Protein spinster homolog 3 (SPNS3) in Homo sapiens

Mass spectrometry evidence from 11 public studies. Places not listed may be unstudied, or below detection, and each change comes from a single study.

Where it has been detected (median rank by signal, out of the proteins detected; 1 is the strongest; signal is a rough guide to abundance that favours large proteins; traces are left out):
- blood neutrophils  no. 2000 of 3500 (4 studies, 890 to 3000)
- Jurkat cells  no. 3700 of 7200 (2 studies, 3500 to 4000)
- AML cells  no. 3400 of 5400 (2 studies, 2800 to 4000)
- leukemic stem/progenitor cells  no. 4900 of 7800 (1 study)

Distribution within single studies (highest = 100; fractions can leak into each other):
- BE-13 cells 100, CCRF-CEM cells 83, PEER cells 74, COG-LL-355h cells 70, down to NALM-6 cells 4

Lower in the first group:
- adrenocortical tumour vs normal adrenal tissue [adrenal gland tissue from children]: 1.7x (n=32)